# 2-Hydroxymyristic acid

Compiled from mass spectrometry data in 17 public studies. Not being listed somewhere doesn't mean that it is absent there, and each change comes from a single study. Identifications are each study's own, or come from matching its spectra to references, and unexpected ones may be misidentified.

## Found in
- feces (Homo sapiens): 3 studies
- blood plasma (Homo sapiens): 3 studies
- blood serum (Homo sapiens): 2 studies
- colon contents (Mus musculus): 2 studies
- skeletal muscle (Bos taurus): 1 study
- head (Drosophila melanogaster): 1 study
- amniotic fluid (Homo sapiens): 1 study
- A549 cells (Homo sapiens): 1 study
- urine (Homo sapiens): 1 study
- clear cell renal cell carcinoma (Homo sapiens): 1 study
- kidney (Homo sapiens): 1 study
- kidney cortex (Mus musculus): 1 study
- stomach contents (Mus musculus): 1 study
- proximal small intestine contents (Mus musculus): 1 study
- mid small intestine contents (Mus musculus): 1 study
- distal small intestine contents (Mus musculus): 1 study
- cecal contents (Mus musculus): 1 study
- feces (Mus musculus): 1 study
- feces (microbial community with Homo sapiens): 1 study
- stool culture (microbial community): 1 study

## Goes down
- luminal contents of the cecum of C57BL/6 mice; amoxicillin vs vehicle: 2.5× (n=6)
- human stool samples; Crohn's disease vs non-IBD controls: 2.6× (n=56)